Title: Dmel\CG10098, LD30995p in Drosophila melanogaster [Q9VI64]

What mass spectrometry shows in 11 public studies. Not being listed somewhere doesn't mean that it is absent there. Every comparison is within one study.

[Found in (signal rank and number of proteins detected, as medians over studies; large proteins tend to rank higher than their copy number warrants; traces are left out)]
head  #600 of 5300 (3 studies, 420 to 620)
prepupa  #1200 of 6900 (1 study)
testis  #1500 of 5700 (1 study)
whole body  #1400 of 4300 (2 studies, 1200 to 1500)
larva  #1500 of 5100 (2 studies, 1200 to 1800)
S2R+ cells  #1700 of 4200 (1 study)

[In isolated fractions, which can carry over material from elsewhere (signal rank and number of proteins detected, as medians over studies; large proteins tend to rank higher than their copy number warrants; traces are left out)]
brain, mitochondria  #120 of 2000 (1 study)
L2-4 cells, cytoplasm  #640 of 3300 (1 study)

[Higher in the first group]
fat body of third instar Drosophila melanogaster larvae; POLγ exonuclease-deficient mtDNA mutator vs tamas wild-type control: 2.3x (n=4)
whole Drosophila melanogaster flies; germ-free vs conventionally reared: 1.6x (n=3)

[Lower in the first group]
whole third instar Drosophila melanogaster larvae; heterozygous dilp1 mutation vs mtDNA mutator alone: 1.6x (n=4)

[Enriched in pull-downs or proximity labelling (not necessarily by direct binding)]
immunoprecipitates from synaptosome preparations of adult Drosophila melanogaster heads; anti-BRP immunoprecipitation vs IgG control: 18x (n=4)